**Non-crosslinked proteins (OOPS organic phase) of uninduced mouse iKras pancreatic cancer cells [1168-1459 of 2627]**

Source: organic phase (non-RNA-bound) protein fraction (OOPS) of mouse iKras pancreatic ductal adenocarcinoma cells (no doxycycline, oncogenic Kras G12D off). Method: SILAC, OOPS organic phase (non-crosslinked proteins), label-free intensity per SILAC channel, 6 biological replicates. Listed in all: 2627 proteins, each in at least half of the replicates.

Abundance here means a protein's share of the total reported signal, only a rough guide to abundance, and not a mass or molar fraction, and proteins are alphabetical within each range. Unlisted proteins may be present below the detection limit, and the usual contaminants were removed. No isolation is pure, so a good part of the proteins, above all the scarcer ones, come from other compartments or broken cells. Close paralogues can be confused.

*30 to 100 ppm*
gene_name	accession	usual_location
Aacs	Q9D2R0	cytoplasm and cytosol
Aak1	Q3UHJ0	cell membrane and membrane
Acot1/Acot6/Acot2	O55137	cytoplasm and cytosol
Acox1	Q9R0H0	peroxisome
Acsl3	Q9CZW4	mitochondrion and peroxisome
Acsl4	Q9QUJ7	mitochondrion and peroxisome
Alg2	Q9DBE8	endoplasmic reticulum
Ankhd1	E9Q1M6	
Ano6	Q6P9J9	cell membrane
Ap1b1	O35643	cytoplasmic vesicle and clathrin-coated vesicle membrane
Arap3	Q8R5G7	cytoplasm and cell membrane
Arfgap1	Q9EPJ9	cytoplasm and Golgi
Arfgap3	Q9D8S3	cytoplasm and Golgi
Arhgef1	Q61210	cytoplasm and membrane
Arhgef5	E9Q7D5	nucleus and cytoplasm
Arpc5l	Q9D898	cytoplasm and cytoskeleton
Arpin	Q9D0A3	cell projection and lamellipodium
Atad1	Q9D5T0	mitochondrion and peroxisome
Atad3a	Q925I1	mitochondrion
Atl3	Q91YH5	endoplasmic reticulum
Atp2b1	G5E829	cell membrane and basolateral cell membrane
Bag2	Q91YN9	
Bax	Q07813	mitochondrion and cytoplasm
Bckdha	P50136	mitochondrion
Bclaf1	Q8K019	cytoplasm and nucleus
Bop1	P97452	nucleus and nucleolus
Brk1	Q91VR8	cytoplasm and cytoskeleton
Bud13	Q8R149	nucleus
Bud31	Q6PGH1	nucleus
Bysl	O54825	cytoplasm and nucleus
Camk2d	Q6PHZ2	cell membrane and sarcolemma
Casp8	O89110	cytoplasm and nucleus
Cbfb	Q08024	nucleus
Cbx1	P83917	nucleus
Cbx5	Q61686	nucleus and chromosome
Ccar2	Q8VDP4	nucleus and cytoplasm
Ccs	Q9WU84	cytoplasm
Cdc42ep2	Q8JZX9	endomembrane system and cytoplasm
Cdh2	P15116	cell membrane and sarcolemma
Cdk1	P11440	nucleus and cytoplasm
Cdk5	P49615	nucleus and cytoplasm
Cenpv	Q9CXS4	chromosome and centromere
Chchd1	Q9CQA6	mitochondrion and nucleus
Chmp1a	Q921W0	cytoplasm and endosome membrane
Chordc1	Q9D1P4	
Ciapin1	Q8WTY4	cytoplasm and nucleus
Clint1	Q99KN9	cytoplasm and perinuclear region
Clip1	Q922J3	cytoplasm and cytoskeleton
Copb1	Q9JIF7	cytoplasm and Golgi
Cope	O89079	cytoplasm and Golgi
Cops3	O88543	cytoplasm and nucleus
Copz1	P61924	cytoplasm and Golgi
Cpne1	Q8C166	nucleus and cytoplasm
Csnk1e	Q9JMK2	cytoplasm and nucleus
Csnk2a1	Q60737	nucleus
Cst3	P21460	secreted
Cthrc1	Q9D1D6	secreted and extracellular space
Ctsb	P10605	lysosome and melanosome
Cttnbp2nl	Q99LJ0	cell projection and lamellipodium
Cul4a	Q3TCH7	
Cyc1	Q9D0M3	mitochondrion
Cycs	P62897	mitochondrion
Cyp51a1	Q8K0C4	endoplasmic reticulum and microsome membrane
Dctn1	O08788	cytoplasm and cytoskeleton
Ddx19a	Q61655	cytoplasm and nucleus
Ddx27	Q921N6	nucleus and nucleolus
Ddx42	Q810A7	cytoplasm and nucleus
Ddx56	Q9D0R4	nucleus and nucleolus
Derl1	Q99J56	endoplasmic reticulum
Diaph1	O08808	cell membrane and cell projection
Dkc1	Q9ESX5	nucleus and nucleolus
Dnajc10	Q9DC23	endoplasmic reticulum
Dnajc8	Q6NZB0	nucleus
Dnm1l	Q8K1M6	cytoplasm and cytosol
Drg1	P32233	nucleus and cytoplasm
Drg2	Q9QXB9	nucleus and cytoplasm
Dsp	E9Q557	cell junction and desmosome
Dus3l	Q91XI1	
Dync1li1	Q8R1Q8	cytoplasm and chromosome
Dync1li2	Q6PDL0	cytoplasm and cytoskeleton
Edc4	Q3UJB9	cytoplasm and p-body
Eef1e1	Q9D1M4	cytoplasm and nucleus
Ehbp1l1	Q99MS7	endosome and recycling endosome
Eif1a	Q60872	cytoplasm
Eif1ax	Q8BMJ3	cytoplasm
Elavl1	P70372	cytoplasm and nucleus
Elp1	Q7TT37	cytoplasm and nucleus
Elp4	Q9ER73	cytoplasm and nucleus
Eml4	Q3UMY5	cytoplasm and cytoskeleton
Epdr1	Q99M71	lysosome and secreted
Ephx2	P34914	cytoplasm and peroxisome
Erp29	P57759	endoplasmic reticulum and melanosome
Exosc4	Q921I9	cytoplasm and nucleus
Exosc6	Q8BTW3	cytoplasm and nucleus
F6QH50	F6QH50	
Fam50a	Q9WV03	nucleus
Fbln2	P37889	secreted and extracellular space
Fen1	P39749	nucleus and nucleolus
Fhod1	Q6P9Q4	cytoplasm and cytosol
Filip1l	Q6P6L0	cytoplasm and membrane
Fis1	Q9CQ92	mitochondrion and peroxisome
Flot1	O08917	cell membrane and endosome
Flot2	Q60634	cell membrane and membrane
Fn1	P11276	secreted and extracellular space
Ftsj3	Q9DBE9	nucleus and nucleolus
Gadd45gip1	Q9CR59	mitochondrion and nucleus
Gatd3	Q9D172	mitochondrion
Glg1	Q61543	cell membrane and Golgi
Glrx5	Q80Y14	mitochondrion
Gmfb	Q9CQI3	
Grcc10	O35127	cytoplasm
Gsk3b	Q9WV60	cytoplasm and nucleus
Guk1	Q64520	photoreceptor inner segment and cytoplasm
Hmbs	P22907	cytoplasm and cytosol
Hmgb3	O54879	nucleus and chromosome
Hmgcs1	Q8JZK9	cytoplasm
Hnrnpr	Q8VHM5	
Hpcal1	P62748	membrane
Huwe1	Q7TMY8	cytoplasm and nucleus
Idh3b	Q91VA7	
Idi1	P58044	peroxisome
Ik	Q9Z1M8	nucleus and nucleoplasm
Ilf3	Q9Z1X4	nucleus and nucleolus
Inppl1	Q6P549	cytoplasm and cytosol
Ipo9	Q91YE6	cytoplasm and nucleus
Irf2bpl	Q8K3X4	nucleus
Irgm1	Q60766	Golgi and cell membrane
Isy1	Q69ZQ2	nucleus
Itga3	Q62470	cell membrane and cell projection
Itpr3	P70227	endoplasmic reticulum and cytoplasmic vesicle
Junb	P09450	nucleus
Kdm2a	P59997	nucleus and nucleoplasm
Ktn1	Q61595	endoplasmic reticulum
Lamtor5	Q9D1L9	lysosome and cytoplasm
Lemd3	Q9WU40	nucleus
Lmf2	Q8C3X8	endoplasmic reticulum
Lsm7	Q9CQQ8	nucleus
Lurap1l	Q8K2P1	
Maged1	Q9QYH6	nucleus and cytoplasm
Magoh/Magohb	P61327	nucleus and cytoplasm
Mapk1	P63085	cytoplasm and cytoskeleton
Marcksl1	P28667	cytoplasm and cytoskeleton
Mavs	Q8VCF0	mitochondrion and peroxisome
Mcm5	P49718	nucleus and chromosome
Mcu	Q3UMR5	mitochondrion
Metap1	Q8BP48	cytoplasm
Mki67	E9PVX6	chromosome and nucleus
Mmut	P16332	mitochondrion and cytoplasm
Mob4	Q6PEB6	cytoplasm and perinuclear region
Mrpl40	Q9Z2Q5	mitochondrion
Mrps23	Q8VE22	mitochondrion
Mrps5	Q99N87	mitochondrion
Msrb3	D3YUC9	
Mta2	Q9R190	nucleus
Mtarc2	Q922Q1	mitochondrion and peroxisome
Mtco2	P00405	mitochondrion
Mthfd1l	Q3V3R1	mitochondrion
Mtrex	Q9CZU3	nucleus and nucleoplasm
Myo1e	E9Q634	cytoplasm and cell junction
Naa15	Q80UM3	cytoplasm and nucleus
Naa50	Q6PGB6	cytoplasm and nucleus
Nabp2	Q8R2Y9	nucleus
Nans	Q99J77	cytoplasm
Nap1l4	Q78ZA7	nucleus and cytoplasm
Ncapd2	Q8K2Z4	nucleus and cytoplasm
Ncapg	E9PWG6	
Ndufa10	Q99LC3	mitochondrion
Ndufa12	Q7TMF3	mitochondrion
Ndufa7	Q9Z1P6	mitochondrion
Ndufa9	Q9DC69	mitochondrion
Ndufb10	Q9DCS9	mitochondrion
Ndufb7	Q9CR61	mitochondrion
Nedd4l	Q8CFI0	cytoplasm and Golgi
Nelfe	P19426	nucleus and chromosome
Nhsl3	A2A7S8	
Nsdhl	Q9R1J0	endoplasmic reticulum and lipid droplet
Nsun2	Q1HFZ0	nucleus and nucleolus
Ogt	Q8CGY8	cytoplasm and nucleus
Optn	Q8K3K8	cytoplasm and perinuclear region
Oxsr1	Q6P9R2	cytoplasm
Pabpc4	A3KFU5	
Pak4	Q8BTW9	cytoplasm
Pcmt1	P23506	cytoplasm and cytosol
Pds5a	Q6A026	nucleus
Pdxdc1	Q99K01	
Pdxk	Q8K183	cytoplasm and cytosol
Pex39	Q9D727	peroxisome
Pfdn5	Q9WU28	nucleus
Pgm1	Q9D0F9	cytoplasm
Pgm2	Q7TSV4	cytoplasm and cytosol
Pgp	Q8CHP8	
Pgrmc1	O55022	microsome membrane and endoplasmic reticulum
Phactr4	Q501J7	cytoplasm and cell projection
Picalm	Q7M6Y3	cell membrane and membrane
Pitpna	P53810	cytoplasm and nucleus
Pkp2	Q9CQ73	nucleus and cell junction
Plekha2	Q9ERS5	cytoplasm and cell membrane
Plrg1	Q922V4	nucleus
Polr2a	P08775	nucleus and cytoplasm
Polr2f	P61219	nucleus and nucleolus
Ppa2	Q91VM9	mitochondrion
Ppp1cb	P62141	cytoplasm and nucleus
Ppp1r13l	Q5I1X5	cytoplasm and nucleus
Ppp4c	P97470	cytoplasm and nucleus
Prkca	P20444	cytoplasm and cell membrane
Prps1	Q9D7G0	
Prune1	Q8BIW1	cytoplasm and nucleus
Psmb2	Q9R1P3	cytoplasm and nucleus
Psmd8	Q9CX56	
Ptpn11	P35235	cytoplasm
Puf60	Q3UEB3	nucleus
Pura	P42669	nucleus
Pxn	Q8VI36	cytoplasm and cytoskeleton
Qki	Q9QYS9	cytoplasm and nucleus
Rab34	Q64008	cytoplasm and Golgi
Ralb	Q9JIW9	cell membrane and midbody
Ramac	Q9CQY2	nucleus
Raver1	Q9CW46	nucleus and cytoplasm
Rbm39	Q8VH51	nucleus
Rbp1	Q00915	cytoplasm and lipid droplet
Rhog	P84096	cell membrane
Rnaset2b	Q5FWA0	
Rnf181	Q9CY62	
Rps25	P62852	cytoplasm
Rrp12	Q6P5B0	nucleus and nucleolus
S100a13	P97352	cytoplasm and secreted
Sae1	Q9R1T2	nucleus
Scfd1	Q8BRF7	cytoplasm and endoplasmic reticulum
Sdhaf2	Q8C6I2	mitochondrion
Sec24b	Q80ZX0	
Sec24c	G3X972	
Septin8	Q8CHH9	cytoplasm and cytoskeleton
Sh3glb2	Q8R3V5	cytoplasm
Shmt1	P50431	cytoplasm
Slain2	Q8CI08	cytoplasm and cytoskeleton
Sltm	Q8CH25	nucleus
Slx9	P58468	nucleus and nucleolus
Smap	Q9R0P4	
Smarca5	Q91ZW3	nucleus and chromosome
Smarcc1	P97496	nucleus and cytoplasm
Snap23	O09044	cell membrane and synapse
Snap29	Q9ERB0	cytoplasm and Golgi
Snrnp70	Q62376	nucleus and nucleoplasm
Snrpa1	P57784	nucleus
Snrpd2	P62317	cytoplasm and cytosol
Snrpf	P62307	cytoplasm and cytosol
Snrpg	P62309	cytoplasm and cytosol
Spats2	Q8K1N4	cytoplasm
Specc1	Q5SXY1	nucleus and membrane
Sqstm1	Q64337	cytoplasmic vesicle and autophagosome
Srp68	Q8BMA6	cytoplasm and nucleus
Ss18	Q62280	nucleus
Stom	P54116	cell membrane and cytoplasm
Stt3b	Q3TDQ1	endoplasmic reticulum
Sumf2	Q8BPG6	endoplasmic reticulum
Sumo1	P63166	nucleus and cytoplasm
Sun2	Q8BJS4	nucleus and endosome membrane
Sympk	Q80X82	cytoplasm and cytoskeleton
Syne2	Q6ZWQ0	nucleus and sarcoplasmic reticulum membrane
Tfrc	Q62351	cell membrane and melanosome
Thoc1	Q8R3N6	nucleus and nucleoplasm
Thrap3	Q569Z6	nucleus and nucleoplasm
Thumpd1	Q99J36	
Tollip	Q9QZ06	cytoplasm and endosome
Tom1l2	Q5SRX1	
Tomm70	Q9CZW5	mitochondrion
Trim33	Q99PP7	nucleus
Trip10	Q8CJ53	cytoplasm and cytoskeleton
Trip6	Q9Z1Y4	cytoplasm and cytoskeleton
Tspan8	Q8R3G9	cell membrane
Txndc12	Q9CQU0	endoplasmic reticulum
Ube2c	Q9D1C1	
Ubxn4	Q8VCH8	endoplasmic reticulum and nucleus
Ufc1	Q9CR09	
Ugt1a6/Ugt1a9	Q64435	microsome and endoplasmic reticulum
Upf1	Q9EPU0	cytoplasm and p-body
Uqcr10	Q8R1I1	mitochondrion
Usp39	Q3TIX9	nucleus
Utp14a	Q640M1	nucleus and nucleolus
Utp18	Q5SSI6	nucleus and nucleolus
Vcam1	P29533	cell membrane and secreted
Vrk1	Q80X41	nucleus and cytoplasm
Washc1	Q8VDD8	early endosome membrane and recycling endosome membrane
Washc2	Q6PGL7	early endosome membrane and cell membrane
Xrcc1	Q60596	nucleus and chromosome
Xrcc6	P23475	nucleus and chromosome
Zcchc8	Q9CYA6	nucleus and nucleoplasm
Zfand1	Q8BFR6	cytoplasm and stress granule
Zfand6	Q9DCH6	cytoplasm
Znf207	Q9JMD0	nucleus and chromosome
Znf830	Q8R1N0	nucleus and chromosome
Zpr1	Q62384	nucleus and cytoplasm